## Serum polar metabolites in male race walkers three hours after exercise compared with fasting baseline

Serum was collected from male student race walkers before a race-walking session, after an overnight fast, and again three hours after finishing, around midday. Polar metabolites were measured by targeted HILIC tandem mass spectrometry.

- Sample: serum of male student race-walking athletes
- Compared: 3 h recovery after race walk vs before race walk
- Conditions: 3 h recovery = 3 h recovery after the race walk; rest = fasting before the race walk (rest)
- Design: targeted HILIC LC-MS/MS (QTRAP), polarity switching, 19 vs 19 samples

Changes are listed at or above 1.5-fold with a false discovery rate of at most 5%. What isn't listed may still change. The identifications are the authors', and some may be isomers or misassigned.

Of 111 compounds tested, 2 were higher and 2 lower in “3 h recovery” than in “rest”.

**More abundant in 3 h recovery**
compound	fold	consistent replicates	q
Trigonelline	2.9x	18/19	1e-05
Serotonin	1.7x	15/19	0.008

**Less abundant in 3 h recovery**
metabolite	fold	consistent replicates	q
1-Methylnicotinamide	1.9x	19/19	1e-05
Trimethylamine	1.5x	14/19	0.05

Trigonelline is a plant alkaloid obtained mainly from coffee and other foods. The baseline sample was fasting while the recovery sample was taken around midday, so differences in food intake may explain part of this contrast rather than the exercise itself.